Small ribosomal subunit protein uS11 (rpsK) in Helicobacter pylori [Q9ZJT3]

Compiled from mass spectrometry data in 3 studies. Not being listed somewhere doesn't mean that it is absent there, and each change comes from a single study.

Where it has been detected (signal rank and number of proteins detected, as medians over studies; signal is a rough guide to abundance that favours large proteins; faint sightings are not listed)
• cultured cells — no. 340 of 1100 (3 studies, 97 to 430)

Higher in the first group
• shaving supernatant of live Helicobacter pylori strain J99 cells; trypsin shaving vs no trypsin, 10 min, unfixed cells: 14× (n=4)
• shaving supernatant of live Helicobacter pylori strain J99 cells; trypsin shaving vs no trypsin, 20 min, unfixed cells: 14× (n=4)
• shaving supernatant of live Helicobacter pylori strain J99 cells; trypsin shaving vs no trypsin, 30 min, unfixed cells: 16× (n=4)
• shaving supernatant of live Helicobacter pylori strain J99 cells; trypsin shaving vs no trypsin, 10 min, PFA-fixed cells: 3.8× (n=4)
• shaving supernatant of live Helicobacter pylori strain J99 cells; trypsin shaving vs no trypsin, 30 min, PFA-fixed cells: 2.5× (n=4)